Title: Tubal3 – Tubulin alpha chain, Rattus norvegicus

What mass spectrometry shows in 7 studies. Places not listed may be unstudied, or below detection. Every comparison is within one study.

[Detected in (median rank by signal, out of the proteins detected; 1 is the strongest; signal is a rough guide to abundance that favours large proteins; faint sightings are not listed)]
- cerebral cortex  #540 of 3900 (1 study)
- INS-1E cells  #960 of 10000 (1 study)
- primitive heart tube  #1800 of 7100 (1 study)
- heart primordium  #2300 of 7200 (1 study)
- INS-1 cells  #1800 of 4600 (1 study)
- PC12 cells  #2400 of 3900 (1 study)
- NR8383 cells  #3100 of 6000 (1 study)

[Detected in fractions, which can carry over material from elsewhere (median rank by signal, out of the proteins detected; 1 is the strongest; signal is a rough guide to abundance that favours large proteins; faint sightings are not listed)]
- INS-1E cells, cytoplasm  #170 of 6800 (1 study)
- INS-1E cells, nucleus  #980 of 9300 (1 study)
- INS-1E cells, membranes  #1200 of 9300 (1 study)
- liver, microsomes  #1300 of 5400 (1 study)

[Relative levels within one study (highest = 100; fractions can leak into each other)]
- fractions of INS-1E cells: cytoplasm 100, nucleus 14, whole 10, membranes 7

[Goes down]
- liver microsomal fraction of adult male Wistar rats; morphine (10 mg/kg daily, 10 days) vs saline control: 1.8-fold (n=3)

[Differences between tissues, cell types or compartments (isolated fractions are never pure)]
- Rattus norvegicus INS-1E cells; cytoplasm vs total lysate: 6-fold higher (n=3)
- Rattus norvegicus INS-1E cells; membrane fraction vs total lysate: 1.7-fold lower (n=3)